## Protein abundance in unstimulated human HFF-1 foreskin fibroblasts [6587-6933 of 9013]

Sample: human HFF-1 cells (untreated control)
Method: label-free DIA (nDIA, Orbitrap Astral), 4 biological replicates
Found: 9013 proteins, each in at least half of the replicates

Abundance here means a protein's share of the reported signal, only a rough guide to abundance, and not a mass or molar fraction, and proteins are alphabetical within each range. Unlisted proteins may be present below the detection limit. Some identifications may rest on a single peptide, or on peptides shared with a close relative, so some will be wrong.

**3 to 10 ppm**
AAGAB (Alpha- and gamma-adaptin-binding protein p34); ABCD4 (Lysosomal cobalamin transporter ABCD4); ACAD10 (Acyl-CoA dehydrogenase family member 10); ACOT11 (Acyl-coenzyme A thioesterase 11); ACSS1 (Acetyl-coenzyme A synthetase 2-like, mitochondrial); ADAMTSL4 (ADAMTS-like protein 4); AFTPH (Aftiphilin); AGAP1 (Arf-GAP with GTPase, ANK repeat and PH domain-containing protein 1); AGFG2 (Arf-GAP domain and FG repeat-containing protein 2); AJUBA (LIM domain-containing protein ajuba); AKAP10 (A-kinase anchor protein 10, mitochondrial).
AKR1B10 (Aldo-keto reductase family 1 member B10); AKTIP (AKT-interacting protein); ALPK2 (Alpha-protein kinase 2); AMOTL2 (Angiomotin-like protein 2); ANKIB1 (Ankyrin repeat and IBR domain-containing protein 1); APCDD1 (Protein APCDD1); APTX (Aprataxin); ARHGEF5 (Rho guanine nucleotide exchange factor 5); ASB3 (Ankyrin repeat and SOCS box protein 3); ASB9 (Ankyrin repeat and SOCS box protein 9); ATF6B (Cyclic AMP-dependent transcription factor ATF-6 beta).
ATF7 (Cyclic AMP-dependent transcription factor ATF-7); ATG4A (Cysteine protease ATG4A); BACH1 (Transcription regulator protein BACH1); BBS4 (BBSome complex member BBS4); BCL2L2 (Bcl-2-like protein 2); BDH1 (D-beta-hydroxybutyrate dehydrogenase, mitochondrial); BDKRB2 (B2 bradykinin receptor); BNIP3L (BCL2/adenovirus E1B 19 kDa protein-interacting protein 3-like); BRF1 (Transcription factor IIIB 90 kDa subunit); BSCL2 (Seipin); BTBD19 (BTB/POZ domain-containing protein 19).
C2orf69 (Mitochondrial protein C2orf69); C5orf22 (UPF0489 protein C5orf22); CACNB2 (Voltage-dependent L-type calcium channel subunit beta-2); CAMK2N2 (Calcium/calmodulin-dependent protein kinase II inhibitor 2); CAMK4 (Calcium/calmodulin-dependent protein kinase type IV); CBLL1 (E3 ubiquitin-protein ligase Hakai); CBR4 (3-oxoacyl-[acyl-carrier-protein] reductase); CBX4 (E3 SUMO-protein ligase CBX4); CCDC174 (Coiled-coil domain-containing protein 174); CCDC32 (Coiled-coil domain-containing protein 32); CCNC (Cyclin-C).
CDAN1 (Codanin-1); CDC26 (Anaphase-promoting complex subunit CDC26); CDC37L1 (Hsp90 co-chaperone Cdc37-like 1); CDCP1 (CUB domain-containing protein 1); CDIP1 (Cell death-inducing p53-target protein 1); CDK18 (Cyclin-dependent kinase 18); CEBPD (CCAAT/enhancer-binding protein delta); CENPV (Centromere protein V); CEP78 (Centrosomal protein of 78 kDa); CFH (Complement factor H); CHCHD5 (Coiled-coil-helix-coiled-coil-helix domain-containing protein 5).
CHEK1 (Serine/threonine-protein kinase Chk1); CIBAR1 (CBY1-interacting BAR domain-containing protein 1); CINP (Cyclin-dependent kinase 2-interacting protein); CIZ1 (Cip1-interacting zinc finger protein); CKLF (Chemokine-like factor); CLEC11A (C-type lectin domain family 11 member A); CLIC2 (Chloride intracellular channel protein 2); COQ7 (NADPH-dependent 3-demethoxyubiquinone 3-hydroxylase, mitochondrial); CORO2B (Coronin-2B); COX14 (Cytochrome c oxidase assembly protein COX14); CPNE8 (Copine-8).
CPZ (Carboxypeptidase Z); CTDSPL (CTD small phosphatase-like protein); CTNNAL1 (Alpha-catulin); CUEDC1 (CUE domain-containing protein 1); CYB5R4 (Cytochrome b5 reductase 4); DACT3 (Dapper homolog 3); DALRD3 (DALR anticodon-binding domain-containing protein 3); DAPK2 (Death-associated protein kinase 2); DCHS1 (Protocadherin-16); DENND4B (DENN domain-containing protein 4B); DENND5B (DENN domain-containing protein 5B).
DGKZ (Diacylglycerol kinase zeta); DHX33 (ATP-dependent RNA helicase DHX33); DIRAS1 (GTP-binding protein Di-Ras1); DKK1 (Dickkopf-related protein 1); DLGAP5 (Disks large-associated protein 5); DMPK (Myotonin-protein kinase); DNLZ (DNL-type zinc finger protein); DOCK2 (Dedicator of cytokinesis protein 2); DPH2 (2-(3-amino-3-carboxypropyl)histidine synthase subunit 2); DPH6 (Diphthine--ammonia ligase); DPP8 (Dipeptidyl peptidase 8).
DTWD2 (tRNA-uridine aminocarboxypropyltransferase 2); DUS1L (tRNA-dihydrouridine(16/17) synthase [NAD(P)(+)]-like); EBF3 (Transcription factor COE3); ECHDC3 (Enoyl-CoA hydratase domain-containing protein 3, mitochondrial); ELF2 (ETS-related transcription factor Elf-2); EVI5L (EVI5-like protein); FAM171B (Protein FAM171B); FBXL15 (F-box/LRR-repeat protein 15); FBXO4 (F-box only protein 4); FBXO42 (F-box only protein 42); FBXO9 (F-box only protein 9).
FDX2 (Ferredoxin-2, mitochondrial); FERRY3 (Ferry endosomal RAB5 effector complex subunit 3); FGFR1OP2 (FGFR1 oncogene partner 2); FHIP1B (FHF complex subunit HOOK-interacting protein 1B); FLCN (Folliculin); FLRT3 (Leucine-rich repeat transmembrane protein FLRT3); FOSL1 (Fos-related antigen 1); FOSL2 (Fos-related antigen 2); FOXP1 (Forkhead box protein P1); FUT11 (GDP-fucose protein O-fucosyltransferase 4); GALNT10 (Polypeptide N-acetylgalactosaminyltransferase 10).
GALNT4 (Polypeptide N-acetylgalactosaminyltransferase 4); GALNT6 (Polypeptide N-acetylgalactosaminyltransferase 6); GANC (Neutral alpha-glucosidase C); GEN1 (Flap endonuclease GEN homolog 1); GLMP (Glycosylated lysosomal membrane protein); GNL3L (Guanine nucleotide-binding protein-like 3-like protein); GPATCH3 (G patch domain-containing protein 3); GPC6 (Glypican-6); GPR137B (Integral membrane protein GPR137B); GRAMD1A (Protein Aster-A); GRK6 (G protein-coupled receptor kinase 6).
GSTA4 (Glutathione S-transferase A4); GUF1 (Translation factor GUF1, mitochondrial); H2AC18 (Histone H2A type 2-A); HAAO (3-hydroxyanthranilate 3,4-dioxygenase); HACE1 (E3 ubiquitin-protein ligase HACE1); HDAC8 (Histone deacetylase 8); HECW1 (E3 ubiquitin-protein ligase HECW1); HGSNAT (Heparan-alpha-glucosaminide N-acetyltransferase); HSCB (Iron-sulfur cluster co-chaperone protein HscB); HSPB2 (Heat shock protein beta-2); IDS (Iduronate 2-sulfatase).
IFIH1 (Interferon-induced helicase C domain-containing protein 1); IFRD1 (Interferon-related developmental regulator 1); IFT140 (Intraflagellar transport protein 140 homolog); IFT70A (Intraflagellar transport protein 70A); IFT88 (Intraflagellar transport protein 88 homolog); IGDCC4 (Immunoglobulin superfamily DCC subclass member 4); IL17RA (Interleukin-17 receptor A); INTS15 (Integrator complex subunit 15); IREB2 (Iron-responsive element-binding protein 2); ITFG2 (KICSTOR complex protein ITFG2); ITGA8 (Integrin alpha-8).
ITPRIPL2 (Inositol 1,4,5-trisphosphate receptor-interacting protein-like 2); JCAD (Junctional cadherin 5-associated protein); JUN (Transcription factor Jun); KCT2 (Keratinocyte-associated transmembrane protein 2); KCTD3 (BTB/POZ domain-containing protein KCTD3); KCTD9 (BTB/POZ domain-containing protein KCTD9); KIFC3 (Kinesin-like protein KIFC3); KLHDC3 (Kelch domain-containing protein 3); KLHL11 (Kelch-like protein 11); KLHL5 (Kelch-like protein 5); KRT2 (Keratin, type II cytoskeletal 2 epidermal).
LAMA3 (Laminin subunit alpha-3); LATS1 (Serine/threonine-protein kinase LATS1); LCMT2 (tRNA wybutosine-synthesizing protein 4); LIMK1 (LIM domain kinase 1); LRRC1 (Leucine-rich repeat-containing protein 1); LRRC7 (Leucine-rich repeat-containing protein 7); LRRC8E (Volume-regulated anion channel subunit LRRC8E); LYNX1 (Ly-6/neurotoxin-like protein 1); MAB21L1 (Putative nucleotidyltransferase MAB21L1); MAB21L2 (Protein mab-21-like 2); MAFG (Transcription factor MafG).
MAGI1 (Membrane-associated guanylate kinase, WW and PDZ domain-containing protein 1); MAP2K5 (Dual specificity mitogen-activated protein kinase kinase 5); MAPT (Microtubule-associated protein tau); MCL1 (Induced myeloid leukemia cell differentiation protein Mcl-1); MCUB (Calcium uniporter regulatory subunit MCUb, mitochondrial); MED4 (Mediator of RNA polymerase II transcription subunit 4); MED6 (Mediator of RNA polymerase II transcription subunit 6); MEST (Mesoderm-specific transcript homolog protein); METTL2B (tRNA N(3)-cytidine methyltransferase METTL2B); MEX3D (RNA-binding protein MEX3D); MID1IP1 (Mid1-interacting protein 1).
MITD1 (MIT domain-containing protein 1); MKLN1 (Muskelin); MLLT11 (Protein AF1q); MLPH (Melanophilin); MMRN1 (Multimerin-1); MRM2 (rRNA methyltransferase 2, mitochondrial); MT-CYB (Cytochrome b); MTURN (Maturin); MYH15 (Myosin-15); MYO18B (Unconventional myosin-XVIIIb); NACC2 (Nucleus accumbens-associated protein 2).
NADK (NAD kinase); NAV3 (Neuron navigator 3); NBR1 (Next to BRCA1 gene 1 protein); NCOA4 (Nuclear receptor coactivator 4); NCOA6 (Nuclear receptor coactivator 6); NDRG4 (Protein NDRG4); NDST1 (Bifunctional heparan sulfate N-deacetylase/N-sulfotransferase 1); NDUFV3 (NADH dehydrogenase [ubiquinone] flavoprotein 3, mitochondrial); NEK3 (Serine/threonine-protein kinase Nek3); NEO1 (Neogenin); NFKBIA (NF-kappa-B inhibitor alpha).
NFYA (Nuclear transcription factor Y subunit alpha); NIN (Ninein); NOL12 (Nucleolar protein 12); NOM1 (Nucleolar MIF4G domain-containing protein 1); NOTCH1 (Neurogenic locus notch homolog protein 1); NSMCE4A (Non-structural maintenance of chromosomes element 4 homolog A); NUDT15 (Nucleotide triphosphate diphosphatase NUDT15); NXT1 (NTF2-related export protein 1); NYNRIN (Protein NYNRIN); OSTM1 (Osteopetrosis-associated transmembrane protein 1); PAAT (ATPase PAAT).
PAG1 (Phosphoprotein associated with glycosphingolipid-enriched microdomains 1); PAN3 (PAN2-PAN3 deadenylation complex subunit PAN3); PANX1 (Pannexin-1); PARD3B (Partitioning defective 3 homolog B); PAXIP1 (PAX-interacting protein 1); PCDHB14 (Protocadherin beta-14); PCDHGB2 (Protocadherin gamma-B2); PCNX3 (Pecanex-like protein 3); PEX12 (Peroxisome assembly protein 12); PGAP2 (Acyltransferase PGAP2); PGK2 (Phosphoglycerate kinase 2).
PGPEP1 (Pyroglutamyl-peptidase 1); PHETA2 (Sesquipedalian-2); PHLDB3 (Pleckstrin homology-like domain family B member 3); PHYH (Phytanoyl-CoA dioxygenase, peroxisomal); PIK3CB (Phosphatidylinositol 4,5-bisphosphate 3-kinase catalytic subunit beta isoform); PITX1 (Pituitary homeobox 1); PMS1 (PMS1 protein homolog 1); PODN (Podocan); PPP4R3B (Serine/threonine-protein phosphatase 4 regulatory subunit 3B); PRCC (Proline-rich protein PRCC); PRDM10 (PR domain zinc finger protein 10).
PRICKLE1 (Prickle-like protein 1); PRKAR1B (cAMP-dependent protein kinase type I-beta regulatory subunit); PSD3 (PH and SEC7 domain-containing protein 3); PTK2B (Protein-tyrosine kinase 2-beta); PTRH1 (Peptidyl-tRNA hydrolase); PYROXD1 (Pyridine nucleotide-disulfide oxidoreductase domain-containing protein 1); R3HCC1 (R3H and coiled-coil domain-containing protein 1); RAB11FIP2 (Rab11 family-interacting protein 2); RAB1C (Putative Ras-related protein Rab-1C); RAB2B (Ras-related protein Rab-2B); RAB3IL1 (Guanine nucleotide exchange factor for Rab-3A).
RALGAPA1 (Ral GTPase-activating protein subunit alpha-1); RC3H1 (Roquin-1); RCCD1 (RCC1 domain-containing protein 1); RGP1 (RAB6A-GEF complex partner protein 2); RIN2 (Ras and Rab interactor 2); RIOX2 (Ribosomal oxygenase 2); RMI2 (RecQ-mediated genome instability protein 2); RNF113A (E3 ubiquitin-protein ligase RNF113A); RNF149 (E3 ubiquitin-protein ligase RNF149); ROBO2 (Roundabout homolog 2); RP9 (Retinitis pigmentosa 9 protein).
RPP21 (Ribonuclease P protein subunit p21); RRAGA (Ras-related GTP-binding protein A); RSBN1 (Lysine-specific demethylase 9); RSPRY1 (RING finger and SPRY domain-containing protein 1); RTTN (Rotatin); SCAP (Sterol regulatory element-binding protein cleavage-activating protein); SEC11C (Signal peptidase complex catalytic subunit SEC11C); SECISBP2L (Selenocysteine insertion sequence-binding protein 2-like); SFXN2 (Sideroflexin-2); SH2B1 (SH2B adapter protein 1); SH3BP5L (SH3 domain-binding protein 5-like).
SIKE1 (Suppressor of IKBKE 1); SIRT1 (NAD-dependent protein deacetylase sirtuin-1); SKI (Ski oncogene); SLC25A40 (Mitochondrial glutathione transporter SLC25A40); SLC2A6 (Solute carrier family 2, facilitated glucose transporter member 6); SLC35A3 (UDP-N-acetylglucosamine transporter); SLC35D1 (Nucleotide sugar transporter SLC35D1); SLC41A3 (Solute carrier family 41 member 3); SLC46A3 (Lysosomal proton-coupled steroid conjugate and bile acid symporter SLC46A3); SLC4A4 (Electrogenic sodium bicarbonate cotransporter 1); SMAD5 (Mothers against decapentaplegic homolog 5).
SMCR8 (Guanine nucleotide exchange protein SMCR8); SMG5 (Nonsense-mediated mRNA decay factor SMG5); SNX14 (Sorting nexin-14); SPATA33 (Spermatogenesis-associated protein 33); SPON2 (Spondin-2); SPPL2B (Signal peptide peptidase-like 2B); SRPX (Sushi repeat-containing protein SRPX); STAT4 (Signal transducer and activator of transcription 4); STK32C (Serine/threonine-protein kinase 32C); STRADA (STE20-related kinase adapter protein alpha); SUFU (Suppressor of fused homolog).
SUPT20H (Transcription factor SPT20 homolog); SVIP (Small VCP/p97-interacting protein); TAF2 (Transcription initiation factor TFIID subunit 2); TAF4 (Transcription initiation factor TFIID subunit 4); TAF5 (Transcription initiation factor TFIID subunit 5); TAF6 (Transcription initiation factor TFIID subunit 6); TARBP1 (tRNA (guanosine(18)-2'-O)-methyltransferase TARBP1); TCEAL1 (Transcription elongation factor A protein-like 1); TDRD3 (Tudor domain-containing protein 3); TENT4B (Terminal nucleotidyltransferase 4B); TEX30 (Testis-expressed protein 30).
TGDS (dTDP-D-glucose 4,6-dehydratase); TMCO3 (Transmembrane and coiled-coil domain-containing protein 3); TMEM161A (Transmembrane protein 161A); TMEM177 (Transmembrane protein 177); TMEM185B (Transmembrane protein 185B); TMEM231 (Transmembrane protein 231); TMEM50B (Transmembrane protein 50B); TMEM9 (Proton-transporting V-type ATPase complex assembly regulator TMEM9); TMOD1 (Tropomodulin-1); TMOD2 (Tropomodulin-2); TNFRSF1A (Tumor necrosis factor receptor superfamily member 1A).
TPD52 (Tumor protein D52); TRAM2 (Translocating chain-associated membrane protein 2); TRAPPC10 (Trafficking protein particle complex subunit 10); TRIAP1 (TP53-regulated inhibitor of apoptosis 1); TRIM24 (Transcription intermediary factor 1-alpha); TRIM34 (E3 ubiquitin-protein ligase TRIM34); TRNAU1AP (tRNA selenocysteine 1-associated protein 1); TSPAN4 (Tetraspanin-4); TSR2 (Pre-rRNA-processing protein TSR2 homolog); TTC21B (Tetratricopeptide repeat protein 21B); TTI1 (TELO2-interacting protein 1 homolog).
TUBGCP6 (Gamma-tubulin complex component 6); TUSC2 (Tumor suppressor candidate 2); UBB/UBC (Polyubiquitin-B); UBE2E3 (Ubiquitin-conjugating enzyme E2 E3); UBE2J2 (Ubiquitin-conjugating enzyme E2 J2); UCN (Urocortin); UMAD1 (UBAP1-MVB12-associated (UMA)-domain containing protein 1); UNK (RING finger protein unkempt homolog); USF2 (Upstream stimulatory factor 2); VMA12 (Vacuolar ATPase assembly protein VMA12); WDR24 (GATOR2 complex protein WDR24).
WDR59 (GATOR2 complex protein WDR59); WDR5B (WD repeat-containing protein 5B); WDTC1 (WD and tetratricopeptide repeats protein 1); WRN (Bifunctional 3'-5' exonuclease/ATP-dependent helicase WRN); XYLT2 (Xylosyltransferase 2); YIPF1 (Protein YIPF1); ZBTB33 (Transcriptional regulator Kaiso); ZDHHC7 (Palmitoyltransferase ZDHHC7); ZEB2 (Zinc finger E-box-binding homeobox 2); ZFAND1 (AN1-type zinc finger protein 1); ZFHX3 (Zinc finger homeobox protein 3).
ZHX2 (Zinc fingers and homeoboxes protein 2); ZHX3 (Zinc fingers and homeoboxes protein 3); ZNF22 (Zinc finger protein 22); ZNF280C (Zinc finger protein 280C); ZNF428 (Zinc finger protein 428); ZNF532 (Zinc finger protein 532).